**RRM domain-containing protein (5576560) in Aedes aegypti [A0A1S4FWQ6]**

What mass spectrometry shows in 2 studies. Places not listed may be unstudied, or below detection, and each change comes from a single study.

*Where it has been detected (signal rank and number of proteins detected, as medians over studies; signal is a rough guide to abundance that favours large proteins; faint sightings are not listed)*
Aag-2 cells: rank 730 of 1400 (1 study)
Aag-2 cells (Aedes aegypti with Chikungunya virus): rank 740 of 1300 (1 study)
testis (Aedes aegypti with Wolbachia pipientis): rank 1500 of 2400 (1 study)